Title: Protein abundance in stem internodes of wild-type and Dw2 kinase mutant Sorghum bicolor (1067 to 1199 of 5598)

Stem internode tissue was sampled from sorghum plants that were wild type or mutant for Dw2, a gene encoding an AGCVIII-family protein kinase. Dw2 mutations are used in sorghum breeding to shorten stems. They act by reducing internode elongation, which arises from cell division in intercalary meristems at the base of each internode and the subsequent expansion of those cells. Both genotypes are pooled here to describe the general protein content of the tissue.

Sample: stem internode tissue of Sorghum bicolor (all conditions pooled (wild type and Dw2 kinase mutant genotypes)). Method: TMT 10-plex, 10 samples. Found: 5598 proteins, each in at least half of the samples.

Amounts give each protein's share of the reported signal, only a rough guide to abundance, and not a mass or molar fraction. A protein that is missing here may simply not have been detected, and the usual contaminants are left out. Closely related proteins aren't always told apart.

gene or accession	protein name	abundance (%)
Sobic.001G533500.1	Arabidopsis Tim10/DDP family zinc finger protein Rice mitochondrial import inner membrane translocase subunit Tim, putative, expressed	0.024
Sobic.002G032500.1	Arabidopsis Leucine-rich receptor-like protein kinase family protein Rice leucine-rich repeat family protein, putative, expressed	0.024
Sobic.004G130100.1	Arabidopsis MMS ZWEI homologue 3 Rice ubiquitin-conjugating enzyme, putative, expressed	0.024
Sobic.007G205800.2	Arabidopsis DNAJ heat shock N-terminal domain-containing protein Rice chaperone protein dnaJ 10, putative, expressed	0.024
Sobic.006G058900.1	Arabidopsis Ubiquinol-cytochrome C reductase iron-sulfur subunit Rice cytochrome b-c1 complex subunit Rieske, mitochondrial precursor, putative, expressed	0.024
Sobic.008G112800.2	Arabidopsis pre-mRNA splicing factor-related Rice pre-mRNA-processing factor 6, putative, expressed	0.024
Sobic.003G330300.1	Arabidopsis calmodulin 5 Rice OsCML1 - Calmodulin-related calcium sensor protein, expressed	0.024
Sobic.008G062300.1	Arabidopsis Inositol monophosphatase family protein Rice inositol-1-monophosphatase, putative, expressed	0.024
Sobic.003G312200.1	Arabidopsis Signal recognition particle, SRP54 subunit protein Rice signal recognition particle 54 kDa protein, putative, expressed	0.024
Sobic.007G211200.1	Arabidopsis Leucine-rich repeat protein kinase family protein Rice inactive receptor kinase At2g26730 precursor, putative, expressed	0.024
Sobic.003G333800.1	Arabidopsis NADH:cytochrome B5 reductase 1 Rice NADH-cytochrome b5 reductase, putative, expressed	0.024
Sobic.004G340100.1	Arabidopsis Octicosapeptide/Phox/Bem1p family protein Rice PB1 domain containing protein, expressed	0.024
Sobic.009G232900.1	Arabidopsis RAB GTPase homolog A1F Rice ras-related protein, putative, expressed	0.024
Sobic.009G257600.2	Arabidopsis DEAD/DEAH box RNA helicase family protein Rice DEAD-box ATP-dependent RNA helicase, putative, expressed	0.024
Sobic.003G179000.1	Arabidopsis alpha/beta-Hydrolases superfamily protein Rice dienelactone hydrolase family protein, expressed	0.024
Sobic.004G282700.1	Arabidopsis nucleotide-rhamnose synthase/epimerase-reductase Rice synthase, putative, expressed	0.024
Sobic.003G305100.1	Arabidopsis Rice expressed protein	0.024
Sobic.004G151800.4	Arabidopsis Sucrose-6F-phosphate phosphohydrolase family protein Rice sucrose-phosphatase, putative, expressed	0.023
Sobic.002G123100.2	Arabidopsis alpha-galactosidase 1 Rice alpha-galactosidase precursor, putative, expressed	0.023
Sobic.006G054300.1	Arabidopsis catalytics	0.023
Sobic.001G444500.1	Arabidopsis Peroxidase superfamily protein Rice peroxidase precursor, putative, expressed	0.023
Sobic.007G044100.1	Arabidopsis RNA polymerase II large subunit Rice retrotransposon protein, putative, unclassified, expressed	0.023
Sobic.001G031900.2	Arabidopsis RAB GTPase homolog A2B Rice ras-related protein, putative, expressed	0.023
Sobic.003G130900.2	Arabidopsis calmodulin-binding protein Rice glucosidase II beta subunit-like domain containing protein, expressed	0.023
Sobic.001G445500.1	Arabidopsis coatomer gamma-2 subunit, putative / gamma-2 coat protein, putative / gamma-2 COP, putative Rice coatomer subunit gamma-1, putative, expressed	0.023
Sobic.002G262000.1	Arabidopsis ankyrin repeat-containing protein 2 Rice ankyrin repeat domain containing protein, putative, expressed	0.023
Sobic.003G179100.11	Arabidopsis pre-mRNA-processing protein 40A Rice protein binding protein, putative, expressed	0.023
Sobic.009G184200.2	Arabidopsis structural maintenance of chromosome 3 Rice RecF/RecN/SMC N terminal domain containing protein, expressed	0.023
Sobic.008G150300.1	Arabidopsis cAMP-regulated phosphoprotein 19-related protein Rice Lg106, putative, expressed	0.023
Sobic.004G013500.1	Arabidopsis UDP-glucose pyrophosphorylase 2 Rice UTP--glucose-1-phosphate uridylyltransferase, putative, expressed	0.023
Sobic.001G543300.1	Arabidopsis GroES-like zinc-binding alcohol dehydrogenase family protein Rice dehydrogenase, putative, expressed	0.023
Sobic.001G402050.1	Arabidopsis Nucleic acid-binding, OB-fold-like protein Rice 40S ribosomal protein S28, putative, expressed	0.023
Sobic.007G088900.1	Arabidopsis Rice expressed protein	0.023
Sobic.003G135600.1	Arabidopsis gamma carbonic anhydrase 1 Rice bacterial transferase hexapeptide domain containing protein, expressed	0.023
Sobic.002G101000.1	Arabidopsis prohibitin 2 Rice mitochondrial prohibitin complex protein 2, putative, expressed	0.023
Sobic.003G148900.2		0.023
Sobic.009G010900.1	Arabidopsis NAD(P)-binding Rossmann-fold superfamily protein Rice NAD dependent epimerase/dehydratase family protein, putative, expressed	0.023
Sobic.002G410700.1	Arabidopsis vacuolar ATPase subunit F family protein Rice vacuolar ATP synthase subunit F, putative, expressed	0.023
Sobic.003G003000.1	Arabidopsis Nucleic acid-binding, OB-fold-like protein Rice DNA-binding protein-related, putative, expressed	0.023
Sobic.002G231500.1	Arabidopsis purin 7 Rice phosphoribosylaminoimidazole-succinocarboxamide synthase, chloroplast precursor, putative, expressed	0.023
Sobic.008G165900.1	Arabidopsis putative mitochondrial RNA helicase 2 Rice DEAD-box ATP-dependent RNA helicase, putative, expressed	0.023
Sobic.002G333700.1	Arabidopsis Rice expressed protein	0.023
Sobic.007G166900.1	Arabidopsis Walls Are Thin 1 Rice auxin-induced protein 5NG4, putative, expressed	0.023
Sobic.009G115700.1	Arabidopsis Ribosomal protein S4 (RPS4A) family protein Rice 40S ribosomal protein S4, putative, expressed	0.023
Sobic.006G255900.1	Arabidopsis homolog of bacterial cytokinesis Z-ring protein FTSZ 1-1 Rice tubulin/FtsZ domain containing protein, putative, expressed	0.023
Sobic.002G039000.1	Arabidopsis MD-2-related lipid recognition domain-containing protein / ML domain-containing protein Rice ML domain protein, putative, expressed	0.023
Sobic.001G477300.1	Arabidopsis FH interacting protein 1 Rice GRAM domain containing protein, expressed	0.023
Sobic.009G167100.1	Arabidopsis Ypt/Rab-GAP domain of gyp1p superfamily protein Rice TBC domain containing protein, expressed	0.023
Sobic.004G004800.1	Arabidopsis Glycosyl hydrolases family 32 protein Rice glycosyl hydrolases, putative, expressed	0.023
Sobic.009G173500.1	Arabidopsis Ribosomal protein S26e family protein Rice 40S ribosomal protein S26, putative, expressed	0.023
Sobic.007G078600.2	Arabidopsis evolutionarily conserved C-terminal region 5 Rice YT521-B, putative, expressed	0.023
Sobic.001G012200.1	Arabidopsis cytochrome P450, family 71 subfamily B, polypeptide 7 Rice cytochrome P450, putative, expressed	0.023
Sobic.009G075800.1	Arabidopsis protein phosphatase 5.2 Rice serine/threonine protein phosphatase 5, putative, expressed	0.023
Sobic.009G029600.1	Arabidopsis glutamate-cysteine ligase Rice glutamate--cysteine ligase, chloroplast precursor, putative, expressed	0.023
Sobic.009G033600.1	Arabidopsis S-adenosylmethionine synthetase 1 Rice S-adenosylmethionine synthetase, putative, expressed	0.023
Sobic.004G288700.1	Arabidopsis plasma membrane intrinsic protein 1	0.023
Sobic.001G189500.1	Arabidopsis D-arabinono-1,4-lactone oxidase family protein Rice FAD-binding and arabino-lactone oxidase domains containing protein, putative, expressed	0.022
Sobic.010G110000.1	Arabidopsis asparagine synthetase 3 Rice asparagine synthetase, putative, expressed	0.022
Sobic.001G174900.1	Arabidopsis DEK domain-containing chromatin associated protein Rice DEK C terminal domain containing protein, expressed	0.022
Sobic.007G183300.1	Arabidopsis Rice expressed protein	0.022
Sobic.003G436500.1	Arabidopsis Rice ubiquitin-fold modifier 1 precursor, putative, expressed	0.022
Sobic.002G320600.2	Arabidopsis ARM repeat superfamily protein Rice HEAT repeat family protein, putative, expressed	0.022
Sobic.008G160000.1	Arabidopsis Tetratricopeptide repeat (TPR)-like superfamily protein Rice tetratricopeptide repeat domain containing protein, expressed	0.022
Sobic.001G193200.1	Arabidopsis cytochrome B5 isoform E Rice cytochrome b5-like Heme/Steroid binding domain containing protein, expressed	0.022
Sobic.008G055900.1	Arabidopsis transmembrane nine 1 Rice transmembrane 9 superfamily member, putative, expressed	0.022
Sobic.007G161200.2	Arabidopsis putative type 1 membrane protein Rice expressed protein	0.022
Sobic.007G112600.3	Arabidopsis Co-chaperone GrpE family protein Rice co-chaperone GrpE protein, putative, expressed	0.022
Sobic.009G182000.1	Arabidopsis cystatin B Rice cysteine proteinase inhibitor precursor protein, putative, expressed	0.022
Sobic.001G537200.1	Arabidopsis basic transcription factor 3 Rice transcription factor BTF3, putative, expressed	0.022
Sobic.010G207400.2	Arabidopsis Protein kinase superfamily protein with octicosapeptide/Phox/Bem1p domain Rice protein kinase domain containing protein, expressed	0.022
Sobic.001G294900.1	Arabidopsis RNA-binding KH domain-containing protein Rice KH domain containing protein, putative, expressed	0.022
Sobic.004G262300.1	Arabidopsis NADPH-dependent thioredoxin reductase A Rice thioredoxin reductase 2, putative, expressed	0.022
Sobic.001G417900.2	Arabidopsis RNA-binding (RRM/RBD/RNP motifs) family protein Rice RNA recognition motif containing protein, putative, expressed	0.022
Sobic.006G126300.2	Arabidopsis glucose-6-phosphate dehydrogenase 6 Rice glucose-6-phosphate 1-dehydrogenase, cytoplasmic isoform, putative, expressed	0.022
Sobic.002G008800.1	Arabidopsis PTEN 2 Rice PTEN, putative, expressed	0.022
Sobic.001G361600.1	Arabidopsis chaperonin 10 Rice chaperonin, putative, expressed	0.022
Sobic.002G255400.1	Arabidopsis FK506-binding protein 15 kD-1 Rice peptidyl-prolyl cis-trans isomerase, FKBP-type, putative, expressed	0.022
Sobic.001G450000.1	Arabidopsis Nucleoporin, Nup133/Nup155-like Rice nucleoporin, putative, expressed	0.022
Sobic.001G022600.2	Arabidopsis RNA-binding (RRM/RBD/RNP motifs) family protein with retrovirus zinc finger-like domain Rice glycine-rich RNA-binding protein 7, putative, expressed	0.022
Sobic.006G213100.1	Arabidopsis N-acetylglucosamine-1-phosphate uridylyltransferase 2 Rice UTP--glucose-1-phosphate uridylyltransferase, putative, expressed	0.022
Sobic.004G021300.1	Arabidopsis NAD(P)-linked oxidoreductase superfamily protein Rice oxidoreductase, aldo/keto reductase family protein, putative, expressed	0.022
Sobic.003G431700.1	Arabidopsis ferredoxin-NADP(+)-oxidoreductase 1 Rice ferredoxin--NADP reductase, chloroplast precursor, putative, expressed	0.022
Sobic.001G065100.1	Arabidopsis cullin4 Rice cullin, putative, expressed	0.022
Sobic.002G074200.1	Arabidopsis Ribosomal protein S5 family protein Rice ribosomal protein, putative, expressed	0.022
Sobic.001G196100.1	Arabidopsis SH3 domain-containing protein Rice src homology-3 domain protein 3, putative, expressed	0.022
Sobic.008G140100.2	Arabidopsis Purple acid phosphatases superfamily protein Rice nucleotide pyrophosphatase/phosphodiesterase, putative, expressed	0.022
Sobic.003G444600.2	Arabidopsis trigalactosyldiacylglycerol2 Rice TGD2, putative, expressed	0.022
Sobic.003G222500.1	Arabidopsis phosphoglucomutase Rice phosphoglucomutase, putative, expressed	0.022
Sobic.001G335900.1	Arabidopsis Vps52 / Sac2 family Rice vacuolar protein sorting-associated protein 52, putative, expressed	0.022
Sobic.009G047200.1	Arabidopsis Protein kinase superfamily protein with octicosapeptide/Phox/Bem1p domain Rice protein kinase domain containing protein, expressed	0.022
Sobic.001G298900.2	Arabidopsis G2484-1 protein Rice agenet domain containing protein, putative, expressed	0.022
Sobic.001G032800.1	Arabidopsis Fes1A Rice armadillo/beta-catenin-like repeat containing protein, expressed	0.022
Sobic.001G286200.1	Arabidopsis Complex I subunit NDUFS6 Rice expressed protein	0.022
Sobic.003G424300.1	Arabidopsis pyrroline-5- carboxylate (P5C) reductase Rice pyrroline-5-carboxylate reductase, putative, expressed	0.022
Sobic.001G519000.1	Arabidopsis NADH-ubiquinone oxidoreductase B18 subunit, putative Rice expressed protein	0.022
Sobic.006G219600.2	Arabidopsis SIT4 phosphatase-associated family protein Rice SIT4 phosphatase-associated protein domain containing protein, expressed	0.022
Sobic.001G014800.1	Arabidopsis Protein prenylyltransferase superfamily protein Rice tetratricopeptide repeat containing protein, putative, expressed	0.022
Sobic.003G244700.1	Arabidopsis plastidic pyruvate kinase beta subunit 1 Rice pyruvate kinase, putative, expressed	0.022
Sobic.003G124800.1	Arabidopsis Mov34/MPN/PAD-1 family protein Rice 26S proteasome non-ATPase regulatory subunit 14, putative, expressed	0.022
Sobic.006G141700.1	Arabidopsis Glutaredoxin family protein Rice OsGrx_C2.2 - glutaredoxin subgroup I, expressed	0.022
Sobic.004G353000.1	Arabidopsis general control non-repressible 3 Rice ABC transporter, ATP-binding protein, putative, expressed	0.022
Sobic.002G119400.1	Arabidopsis Protein kinase superfamily protein Rice protein kinase, putative, expressed	0.022
Sobic.001G178100.1	Arabidopsis Inositol monophosphatase family protein Rice inositol-1-monophosphatase, putative, expressed	0.022
Sobic.002G396500.1	Arabidopsis Phosphatidylinositol 3- and 4-kinase family protein with FAT domain Rice FAT domain-containing protein, putative, expressed	0.022
Sobic.004G081800.1	Arabidopsis ubiquitin family protein Rice Ubiquitin family domain containing protein, expressed	0.022
Sobic.001G063700.1	Arabidopsis Rice expressed protein	0.022
Sobic.001G483800.3	Arabidopsis tubulin-tyrosine ligases	0.022
Sobic.005G173200.1	Arabidopsis UDP-Glycosyltransferase superfamily protein Rice UDP-glucoronosyl/UDP-glucosyl transferase, putative, expressed	0.022
Sobic.006G261400.1	Arabidopsis Trypsin family protein Rice peptidase, trypsin-like serine and cysteine proteases, putative, expressed	0.021
Sobic.009G000400.1	Arabidopsis Rice expressed protein	0.021
Sobic.007G192800.1	Arabidopsis nuclear transport factor 2B Rice nuclear transport factor, putative, expressed	0.021
Sobic.010G077500.1	Arabidopsis Kinase-related protein of unknown function (DUF1296) Rice protein of unknown function DUF1296 domain containing protein, expressed	0.021
Sobic.010G026925.1	Arabidopsis Enolase Rice enolase, putative, expressed	0.021
Sobic.003G158700.1	Arabidopsis exocyst complex component sec15B Rice exocyst complex component 6, putative, expressed	0.021
Sobic.006G248400.1	Arabidopsis Galactose mutarotase-like superfamily protein Rice aldose 1-epimerase, putative, expressed	0.021
Sobic.009G015000.1	Arabidopsis Rice expressed protein	0.021
Sobic.009G131300.1	Arabidopsis phosphate deficiency response 2 Rice cation-transporting ATPase, putative, expressed	0.021
Sobic.002G255600.1	Arabidopsis O-Glycosyl hydrolases family 17 protein Rice glucan endo-1,3-beta-glucosidase precursor, putative, expressed	0.021
Sobic.001G010100.1	Arabidopsis ankyrin repeat-containing protein 2 Rice ankyrin repeat domain containing protein, expressed	0.021
Sobic.010G230000.1	Arabidopsis SKU5 similar 5 Rice monocopper oxidase, putative, expressed	0.021
Sobic.010G081900.1	Arabidopsis sterol carrier protein 2 Rice peroxisomal multifunctional enzyme type 2, putative, expressed	0.021
Sobic.004G095300.1	Arabidopsis RNA-binding (RRM/RBD/RNP motifs) family protein Rice RNA recognition motif containing protein, expressed	0.021
Sobic.008G051300.2	Arabidopsis long chain acyl-CoA synthetase 9 Rice acyl-CoA synthetase protein, putative, expressed	0.021
Sobic.003G039400.1	Arabidopsis 17.6 kDa class II heat shock protein Rice hsp20/alpha crystallin family protein, putative, expressed	0.021
Sobic.006G058000.1	Arabidopsis serine carboxypeptidase-like 45 Rice OsSCP24 - Putative Serine Carboxypeptidase homologue, expressed	0.021
Sobic.002G175600.1	Arabidopsis hydroxycinnamoyl-CoA shikimate/quinate hydroxycinnamoyl transferase Rice transferase family protein, putative, expressed	0.021
Sobic.009G239900.1	Arabidopsis ketol-acid reductoisomerase Rice ketol-acid reductoisomerase, chloroplast precursor, putative, expressed	0.021
Sobic.003G220800.1	Arabidopsis RNA-binding (RRM/RBD/RNP motifs) family protein Rice RNA recognition motif containing protein, putative, expressed	0.021
Sobic.006G221200.1	Arabidopsis Ribosomal L27e protein family Rice 60S ribosomal protein L27-3, putative, expressed	0.021
Sobic.004G305600.1	Arabidopsis chromatin protein family Rice SKIP/SNW domain containing protein, expressed	0.021
Sobic.010G054200.1	Arabidopsis 20S proteasome alpha subunit C1 Rice peptidase, T1 family, putative, expressed	0.021
Sobic.003G280300.1	Arabidopsis MAP kinase kinase 6 Rice STE_MEK_ste7_MAP2K.2 - STE kinases include homologs to sterile 7, sterile 11 and sterile 20 from yeast, expressed	0.021
Sobic.006G232200.1	Arabidopsis syntaxin of plants 52 Rice SNARE domain containing protein, putative, expressed	0.021